== Proteins co-purifying with NLS-truncated human SFPQ in untreated mouse N2A cells ==

SFPQ normally resides in the nucleus through a C-terminal nuclear localisation signal. A version of human SFPQ lacking this signal (ΔNLS) was made to separate effects of cytoplasmic location from effects of the distinct C terminus of the natural alternative isoform altSFPQ. The HA-tagged ΔNLS protein was expressed in mouse N2A neuroblastoma cells, immunoprecipitated, and compared with an empty-vector control.

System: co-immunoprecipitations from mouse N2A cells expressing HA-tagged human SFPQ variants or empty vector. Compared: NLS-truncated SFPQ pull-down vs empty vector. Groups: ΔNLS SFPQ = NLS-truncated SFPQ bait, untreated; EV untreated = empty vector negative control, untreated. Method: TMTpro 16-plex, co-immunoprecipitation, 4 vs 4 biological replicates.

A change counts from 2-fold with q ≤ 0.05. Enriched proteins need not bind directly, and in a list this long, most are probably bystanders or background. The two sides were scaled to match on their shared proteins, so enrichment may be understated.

Of 3136 proteins compared, 210 were enriched.

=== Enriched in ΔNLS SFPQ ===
gene_name,description,factor,same_direction_in
Fus,RNA-binding protein FUS,9.8-fold,4/4
Klhl12,Kelch-like protein 12,9.6-fold,4/4
Rbmx,"RNA-binding motif protein, X chromosome",7.8-fold,4/4
Eif2ak2,"Interferon-induced, double-stranded RNA-activated protein kinase",7.7-fold,4/4
Hnrnpdl,Heterogeneous nuclear ribonucleoprotein D-like,7-fold,4/4
Apobec3,DNA dC->dU-editing enzyme APOBEC-3,6.8-fold,4/4
Pum2,Pumilio homolog 2,6.4-fold,4/4
Mov10,Putative helicase MOV-10,6.2-fold,4/4
Rbmxl1,"RNA binding motif protein, X-linked-like-1",6.1-fold,4/4
Dhx9,ATP-dependent RNA helicase A,6.1-fold,4/4
Pspc1,Paraspeckle component 1,5.9-fold,4/4
Ilf3,Interleukin enhancer-binding factor 3,5.9-fold,4/4
Matr3,Matrin-3,5.9-fold,4/4
Tnrc6a,Trinucleotide repeat-containing gene 6A protein,5.9-fold,4/4
Ybx1,Y-box-binding protein 1,5.8-fold,4/4
Caprin1,Caprin-1,5.7-fold,4/4
Nono,Non-POU domain-containing octamer-binding protein,5.7-fold,4/4
Sfpq,"Splicing factor, proline- and glutamine-rich",5.5-fold,4/4
Rbm14,RNA-binding protein 14,5.5-fold,4/4
Ylpm1,YLP motif-containing protein 1,5.3-fold,4/4
Hnrnpa2b1,Heterogeneous nuclear ribonucleoproteins A2/B1,5.3-fold,4/4
Znf326,DBIRD complex subunit ZNF326,5.3-fold,4/4
Hnrnpa3,Heterogeneous nuclear ribonucleoprotein A3,5.2-fold,4/4
Zbp1,Z-DNA-binding protein 1,5.2-fold,2/2
Ptbp3,Polypyrimidine tract-binding protein 3,5.2-fold,4/4
Rbms2,"RNA-binding motif, single-stranded-interacting protein 2",5.1-fold,4/4
Fubp1,Far upstream element-binding protein 1,5.1-fold,2/2
Hnrnpc,Heterogeneous nuclear ribonucleoproteins C1/C2,5.1-fold,4/4
Hnrnpab,Heterogeneous nuclear ribonucleoprotein A/B,5-fold,4/4
Rbm12b1,RNA-binding protein 12B-A,4.9-fold,2/2
Helz2,3'-5' exoribonuclease HELZ2,4.9-fold,4/4
Ilf2,Interleukin enhancer-binding factor 2,4.8-fold,4/4
Usp10,Ubiquitin carboxyl-terminal hydrolase 10,4.8-fold,4/4
Upf1,Regulator of nonsense transcripts 1,4.8-fold,4/4
G3bp2,Ras GTPase-activating protein-binding protein 2,4.8-fold,4/4
Pabpc1,Polyadenylate-binding protein 1,4.8-fold,4/4
FAM120A,Constitutive coactivator of PPAR-gamma-like protein 1,4.7-fold,4/4
Elavl3,ELAV-like protein 3,4.7-fold,4/4
Mkrn3,E3 ubiquitin-protein ligase makorin-3,4.7-fold,4/4
Paip2,Polyadenylate-binding protein-interacting protein 2,4.7-fold,4/4
Paip1,Polyadenylate-binding protein-interacting protein 1,4.7-fold,4/4
Raly,RNA-binding protein Raly,4.6-fold,4/4
Hnrnpl,Heterogeneous nuclear ribonucleoprotein L,4.6-fold,4/4
G3bp1,Ras GTPase-activating protein-binding protein 1,4.6-fold,4/4
Fam98a,Protein FAM98A,4.5-fold,4/4
Elavl4,ELAV-like protein 4,4.5-fold,4/4
Hnrnpd,Heterogeneous nuclear ribonucleoprotein D0,4.5-fold,4/4
Casc3,Protein CASC3,4.5-fold,4/4
Dhx30,ATP-dependent RNA helicase DHX30,4.5-fold,4/4
Syncrip,Heterogeneous nuclear ribonucleoprotein Q,4.4-fold,4/4
Stau2,Double-stranded RNA-binding protein Staufen homolog 2,4.4-fold,4/4
Larp1,La-related protein 1,4.3-fold,4/4
Hnrnpa0,Heterogeneous nuclear ribonucleoprotein A0,4.3-fold,4/4
Fxr2,RNA-binding protein FXR2,4.3-fold,4/4
Ccar2,Cell cycle and apoptosis regulator protein 2,4.3-fold,4/4
Fxr1,RNA-binding protein FXR1,4.3-fold,4/4
Msi1,RNA-binding protein Musashi homolog 1,4.2-fold,4/4
Fam120c,Constitutive coactivator of PPAR-gamma-like protein 2,4.2-fold,4/4
Lsm12,Protein LSM12,4.2-fold,4/4
Igf2bp3,Insulin-like growth factor 2 mRNA-binding protein 3,4.2-fold,4/4
Pcbp3,Poly(rC)-binding protein 3,4.2-fold,4/4
Ngrn,Neugrin,4.2-fold,2/2
Eif4g3,Eukaryotic translation initiation factor 4 gamma 3,4.1-fold,4/4
Tial1,Nucleolysin TIAR,4.1-fold,4/4
Ythdf1,YTH domain-containing family protein 1,4.1-fold,2/2
Elavl1,ELAV-like protein 1,4.1-fold,4/4
Tnrc6c,Trinucleotide repeat-containing gene 6C protein,4.1-fold,4/4
Fmr1,Fragile X messenger ribonucleoprotein 1,4.1-fold,4/4
Ago2,Protein argonaute-2,4-fold,4/4
Rbm3,RNA-binding protein 3,4-fold,4/4
Adar,Double-stranded RNA-specific adenosine deaminase,4-fold,4/4
Hnrnpk,Heterogeneous nuclear ribonucleoprotein K,4-fold,4/4
Prkra,Interferon-inducible double-stranded RNA-dependent protein kinase activator A,3.9-fold,4/4
Hnrnpa1,Heterogeneous nuclear ribonucleoprotein A1,3.9-fold,4/4
Eif4g1,Eukaryotic translation initiation factor 4 gamma 1,3.8-fold,4/4
Hnrnph1,Heterogeneous nuclear ribonucleoprotein H,3.8-fold,4/4
Prrc2c,Protein PRRC2C,3.8-fold,4/4
Atxn2l,Ataxin-2-like protein,3.8-fold,4/4
Tardbp,TAR DNA-binding protein 43,3.8-fold,4/4
Larp4b,La-related protein 4B,3.8-fold,4/4
Ybx3,Y-box-binding protein 3,3.7-fold,4/4
Purb,Transcriptional regulator protein Pur-beta,3.7-fold,4/4
Oasl1,2'-5'-oligoadenylate synthase-like protein 1,3.7-fold,4/4
Helz,Probable helicase with zinc finger domain,3.7-fold,4/4
Atxn2,Ataxin-2,3.7-fold,4/4
Ncbp2,Nuclear cap-binding protein subunit 2,3.7-fold,4/4
Ewsr1,RNA-binding protein EWS,3.7-fold,4/4
Tnrc6b,Trinucleotide repeat-containing gene 6B protein,3.7-fold,4/4
Khdrbs1,"KH domain-containing, RNA-binding, signal transduction-associated protein 1",3.6-fold,4/4
Znf385a,Zinc finger protein 385A,3.6-fold,4/4
Nup42,Nucleoporin NUP42,3.6-fold,4/4
Tdrd3,Tudor domain-containing protein 3,3.6-fold,4/4
Nudt16l1,Tudor-interacting repair regulator protein,3.6-fold,2/2
Ptbp1,Polypyrimidine tract-binding protein 1,3.6-fold,4/4
Safb,Scaffold attachment factor B1,3.5-fold,4/4
Ncoa5,Nuclear receptor coactivator 5,3.5-fold,4/4
Cpeb4,Cytoplasmic polyadenylation element-binding protein 4,3.5-fold,4/4
Dhx36,ATP-dependent DNA/RNA helicase DHX36,3.5-fold,4/4
Parp12,Protein mono-ADP-ribosyltransferase PARP12,3.4-fold,2/2
Hnrnpf,Heterogeneous nuclear ribonucleoprotein F,3.4-fold,4/4
Ncbp3,Nuclear cap-binding protein subunit 3,3.4-fold,4/4
Akap1,"A-kinase anchor protein 1, mitochondrial",3.4-fold,4/4
Unk,RING finger protein unkempt homolog,3.4-fold,4/4
Tarbp2,RISC-loading complex subunit TARBP2,3.3-fold,4/4
Oasl2,2'-5'-oligoadenylate synthase-like protein 2,3.3-fold,4/4
Hnrnpu,Heterogeneous nuclear ribonucleoprotein U,3.3-fold,4/4
Zfp36l2,mRNA decay activator protein ZFP36L2,3.3-fold,4/4
Ythdf2,YTH domain-containing family protein 2,3.3-fold,2/2
Zfr,Zinc finger RNA-binding protein,3.2-fold,4/4
Rbms3,"RNA-binding motif, single-stranded-interacting protein 3",3.2-fold,2/2
Stau1,Double-stranded RNA-binding protein Staufen homolog 1,3.2-fold,4/4
Strbp,Spermatid perinuclear RNA-binding protein,3.1-fold,4/4
Srsf9,Serine/arginine-rich splicing factor 9,3.1-fold,4/4
Rbfox2,RNA binding protein fox-1 homolog 2,3.1-fold,4/4
Zc3h11a,Zinc finger CCCH domain-containing protein 11A,3-fold,4/4
Pum1,Pumilio homolog 1,3-fold,4/4
Eif4e,Eukaryotic translation initiation factor 4E,3-fold,4/4
Elavl2,ELAV-like protein 2,3-fold,4/4
Rbm45,RNA-binding protein 45,3-fold,4/4
Rbm15b,Putative RNA-binding protein 15B,3-fold,4/4
Mbnl1,Muscleblind-like protein 1,3-fold,4/4
Prrc2a,Protein PRRC2A,3-fold,4/4
Rc3h1,Roquin-1,2.9-fold,4/4
Ncbp1,Nuclear cap-binding protein subunit 1,2.9-fold,4/4
Pura,Transcriptional activator protein Pur-alpha,2.9-fold,4/4
Nufip2,FMR1-interacting protein NUFIP2,2.9-fold,4/4
Hnrnpm,Heterogeneous nuclear ribonucleoprotein M,2.9-fold,4/4
Dazap1,DAZ-associated protein 1,2.9-fold,4/4
Ptbp2,Polypyrimidine tract-binding protein 2,2.8-fold,4/4
Pym1,Partner of Y14 and mago,2.8-fold,4/4
Alg13,UDP-N-acetylglucosamine transferase subunit ALG13,2.8-fold,4/4
Hnrnpul2,Heterogeneous nuclear ribonucleoprotein U-like protein 2,2.8-fold,4/4
Pnpt1,"Polyribonucleotide nucleotidyltransferase 1, mitochondrial",2.8-fold,4/4
Pcbp2,Poly(rC)-binding protein 2,2.8-fold,4/4
Rbms1,"RNA-binding motif, single-stranded-interacting protein 1",2.7-fold,4/4
Zcchc8,Zinc finger CCHC domain-containing protein 8,2.7-fold,4/4
Larp4,La-related protein 4,2.7-fold,4/4
Srbd1,S1 RNA-binding domain-containing protein 1,2.7-fold,4/4
Celf6,CUGBP Elav-like family member 6,2.7-fold,2/2
Celf1,CUGBP Elav-like family member 1,2.7-fold,4/4
Alyref,THO complex subunit 4,2.7-fold,4/4
Hnrnph2,Heterogeneous nuclear ribonucleoprotein H2,2.6-fold,4/4
Safb2,Scaffold attachment factor B2,2.6-fold,4/4
Phax,Phosphorylated adapter RNA export protein,2.6-fold,4/4
Znf830,Zinc finger protein 830,2.6-fold,4/4
Top3b,DNA topoisomerase 3-beta-1,2.6-fold,4/4
Cdkn2aip,CDKN2A-interacting protein,2.6-fold,4/4
Trim25,E3 ubiquitin/ISG15 ligase TRIM25,2.6-fold,4/4
Srrt,Serrate RNA effector molecule homolog,2.5-fold,4/4
R3hdm2,R3H domain-containing protein 2,2.5-fold,4/4
Gemin5,Gem-associated protein 5,2.5-fold,4/4
Msi2,RNA-binding protein Musashi homolog 2,2.5-fold,4/4
Chtop,Chromatin target of PRMT1 protein,2.5-fold,4/4
Znfx1,NFX1-type zinc finger-containing protein 1,2.5-fold,4/4
Ibtk,Inhibitor of Bruton tyrosine kinase,2.4-fold,4/4
Csde1,Cold shock domain-containing protein E1,2.4-fold,4/4
Snrpa,U1 small nuclear ribonucleoprotein A,2.4-fold,4/4
Myef2,Myelin expression factor 2,2.4-fold,4/4
Edc4,Enhancer of mRNA-decapping protein 4,2.4-fold,4/4
Khsrp,Far upstream element-binding protein 2,2.4-fold,4/4
Xrn2,5'-3' exoribonuclease 2,2.3-fold,4/4
Tra2a,Transformer-2 protein homolog alpha,2.3-fold,4/4
Srsf10,Serine/arginine-rich splicing factor 10,2.3-fold,4/4
Cnot8,CCR4-NOT transcription complex subunit 8,2.3-fold,4/4
Mrps26,Small ribosomal subunit protein mS26,2.3-fold,4/4
RTRAF,"RNA transcription, translation and transport factor protein",2.3-fold,4/4
Erh,Enhancer of rudimentary homolog,2.3-fold,4/4
Samd4b,Protein Smaug homolog 2,2.3-fold,4/4
Snrpc,U1 small nuclear ribonucleoprotein C,2.3-fold,4/4
Eif2a,Eukaryotic translation initiation factor 2A,2.2-fold,4/4
Strap,Serine-threonine kinase receptor-associated protein,2.2-fold,4/4
Bclaf3,BCLAF1 and THRAP3 family member 3,2.2-fold,4/4
Cnot1,CCR4-NOT transcription complex subunit 1,2.2-fold,4/4
Rtcb,RNA-splicing ligase RtcB homolog,2.2-fold,4/4
Ddx20,Probable ATP-dependent RNA helicase DDX20,2.2-fold,4/4
Trim56,E3 ubiquitin-protein ligase TRIM56,2.2-fold,4/4
Nxf1,Nuclear RNA export factor 1,2.2-fold,4/4
Ddx1,ATP-dependent RNA helicase DDX1,2.2-fold,4/4
Lin28a,Protein lin-28 homolog A,2.2-fold,4/4
Cnot7,CCR4-NOT transcription complex subunit 7,2.2-fold,4/4
Srsf1,Serine/arginine-rich splicing factor 1,2.2-fold,4/4
Ythdc2,3'-5' RNA helicase YTHDC2,2.2-fold,4/4
Ncl,Nucleolin,2.2-fold,4/4
Smg6,Telomerase-binding protein EST1A,2.2-fold,4/4
Rbm4,RNA-binding protein 4,2.2-fold,4/4
Supv3l1,"ATP-dependent RNA helicase SUPV3L1, mitochondrial",2.2-fold,2/2
Dhx57,Putative ATP-dependent RNA helicase DHX57,2.2-fold,4/4
Ifit1,Antiviral innate immune response effector IFIT1,2.2-fold,4/4
Srsf5,Serine/arginine-rich splicing factor 5,2.1-fold,4/4
Ptcd3,Small ribosomal subunit protein mS39,2.1-fold,4/4
Rpl6,Large ribosomal subunit protein eL6,2.1-fold,4/4
Gpatch2,G patch domain-containing protein 2,2.1-fold,4/4
Rpl15,Large ribosomal subunit protein eL15,2.1-fold,4/4
Znf638,Zinc finger protein 638,2.1-fold,4/4
Snrnp70,U1 small nuclear ribonucleoprotein 70 kDa,2.1-fold,4/4
Rpl35a,Large ribosomal subunit protein eL33,2.1-fold,4/4
Sart3,"Spliceosome associated factor 3, U4/U6 recycling protein",2.1-fold,4/4
Mcat,"Malonyl-CoA-acyl carrier protein transacylase, mitochondrial",2.1-fold,4/4
Ddx17,Probable ATP-dependent RNA helicase DDX17,2.1-fold,4/4
Smn1,Survival motor neuron protein,2.1-fold,4/4
Pabpn1,Polyadenylate-binding protein 2,2-fold,4/4
Bcas2,Pre-mRNA-splicing factor SPF27,2-fold,4/4
Ythdc1,YTH domain-containing protein 1,2-fold,4/4
Mrps22,Small ribosomal subunit protein mS22,2-fold,4/4
Hnrnpll,Heterogeneous nuclear ribonucleoprotein L-like,2-fold,4/4
Srpk2,SRSF protein kinase 2,2-fold,4/4
Hnrnpul1,Heterogeneous nuclear ribonucleoprotein U-like protein 1,2-fold,4/4
Rpl7,Large ribosomal subunit protein uL30,2-fold,4/4
Mycbp2,E3 ubiquitin-protein ligase MYCBP2,2-fold,4/4
Rpl18a,Large ribosomal subunit protein eL20,2-fold,4/4

FUS is the most strongly enriched partner, followed by many RNA-binding proteins. Cytoplasmic mRNA regulators, including Pum2, Mov10, Tnrc6a, Caprin1, Ybx1, Stau2 and Cpeb4, appear alongside the paraspeckle proteins Pspc1 and Nono.